HEL-S-71 – Epididymis secretory protein Li 71, Homo sapiens

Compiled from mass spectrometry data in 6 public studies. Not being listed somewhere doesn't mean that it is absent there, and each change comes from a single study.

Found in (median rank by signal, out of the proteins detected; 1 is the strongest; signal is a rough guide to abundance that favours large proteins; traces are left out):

T2 cells [no. 580 of 4700 (1 study)]
coronary artery smooth muscle cells [no. 590 of 3600 (2 studies)]
hTERT-BJ-5ta fibroblasts [no. 500 of 2300 (1 study)]
blood platelets [no. 1100 of 4100 (1 study)]
craniopharyngioma [no. 2300 of 5300 (1 study)]